== Polar metabolites in urine of Chilean girls through puberty (HILIC, positive mode) ==

Girls in a longitudinal growth cohort in Santiago, Chile gave urine at several pubertal stages. The study examined how endocrine-disrupting chemicals and trace metals relate to the urinary metabolome and to breast composition. Polar compounds in the urine were separated by hydrophilic interaction chromatography, detected by mass spectrometry in positive ion mode and matched to reference standards.

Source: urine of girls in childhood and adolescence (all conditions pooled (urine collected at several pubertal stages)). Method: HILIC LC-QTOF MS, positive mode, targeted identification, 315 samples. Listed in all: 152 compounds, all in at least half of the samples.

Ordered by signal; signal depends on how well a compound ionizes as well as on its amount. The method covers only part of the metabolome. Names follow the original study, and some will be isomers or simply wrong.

Creatinine; Creatine; Phenylacetylglutamine; Guanidoacetic acid; Histidine; Glutamine; 1-Methylhistidine; Betaine or Valine or Norvaline; Taurine; Serine; Threonine or Homoserine or Allothreonine; 4-Hydroxy-4-(3-pyridyl)butanoic acid or Tyrosine; Tyrosine; Hippuric acid; Trigonelline; D-Alanine; Hypoxanthine; Asymmetric dimethylarginine; Dimethylglycine; N-Acetylputrescine; 1-Methyladenosine; Uric acid; Prolylglycine; 7-Methylguanine.
Beta-alanine methyl ester or Dimethylglycine; 2-Aminoisobutyric acid or Gamma-aminobutyric acid; Urocanic acid; Asparagine; Glutarylcarnitine; N-Acetylneuraminic acid; Kynurenic acid; Adenosine; Proline; 4-Acetamidobutanoic acid; Isoleucine; Phenylalanine; Leucine; N-Acetylproline; 4-Hydroxybenzaldehyde; Pantothenic acid; N-alpha-Acetyllysine; Carnitine; Paraxanthine or Theobromine or Theophylline; Xanthine; Methionine; Pyroglutamic acid or Oxoproline; Sarcosine; 4-Guanidinobutanoic acid.
N6,N6,N6-Trimethyllysine; 5'-Deoxyadenosine; Imidazoleacetic acid; Guanidinosuccinic acid; Dihydrobiopterin; 3-Ureidopropionic acid; Phenylethanolamine; Galactitol; N-Acetylhexosamine; 1-Aminocyclopropanecarboxylic acid; Citrulline; Aminoisobutyric acid; Tryptophan; Xanthosine; N-Acetylasparagine; N-Methyltryptamine; Methyl vanillate; N-Acetylaspartic acid; Glycine; Aminoadipic acid; N-Acetylglutamic acid; Alanine; Aminocaproic acid; 4-Pyridoxic acid.
Methylthioadenosine; Guanine; Xanthurenic acid; Biopterin; Cytosine; Riboflavin; 5-Aminolevulinic acid; Kynurenine; 3-Nitrotyrosine; 1-Methyluric acid; N-Methylglutamic acid; Inosine; Galactosamine or Mannosamine; Glycochenodeoxycholic acid; Lactose; cAMP; Lysine; 3-Amino-4-hydroxybenzoic acid or 3-Amino-5-hydroxybenzoic acid; N-Acetyltryptophan; Octopamine; Hydroxykynurenine; Cystine; Glucosamine; beta-Alanine.
Anthranilic acid or 4-Aminobenzoic acid; Pipecolic acid; Glycocholic acid; 3-Methoxytyrosine; CAR 12:0; Adenine; Allantoin; Mandelic acid; Sepiapterin; Pterin; Cysteine; Guanosine; N-Acetylserine; 2-Aminophenol; Phenol; Nicotinamide; Caffeine; 5-Methylcytosine; cGMP; trans-3-Hydroxycotinine; Deoxyuridine; Cytidine; 3-Hydroxyanthranilic acid; Indole-3-ethanol.
N-Acetylalanine; Glucuronic acid or Galacturonic acid; Trimethylamine; N-Acetyl-S-(N-methylcarbamoyl)cysteine; Deoxycytidine; Tryptamine; Glucose; Histamine; Epinephrine; Serotonin; 5-Hydroxyindoleacetic acid; Nicotine-1'-N-oxide; Carnosine; Glucuronolactone; N-Acetylphenylalanine; S-Carboxymethylcysteine; Pyridoxine; Methyl picolinate; N-Acetyl-S-(3-hydroxypropyl)cysteine; Uracil; N-Acetylcysteine; Dihydrouracil; Cystathionine; Phenylglycine.
Phthalic acid; S-Adenosylhomocysteine; 4-Hydroxybenzoic acid; Ethyl protocatechuate; Indole-3-acetamide; N-Acetylmethionine; 5-Hydroxylysine; 2-Hydroxypyridine.

Creatinine dominates, as expected for urine. Creatine and its precursor guanidoacetic acid rank unusually high, which fits the relatively large creatine excretion seen in children. Amino acids and their methylated derivatives such as histidine, 1-methylhistidine and asymmetric dimethylarginine follow, along with dietary markers including trigonelline and caffeine metabolites, and the nicotine metabolite trans-3-hydroxycotinine, a marker of tobacco smoke exposure.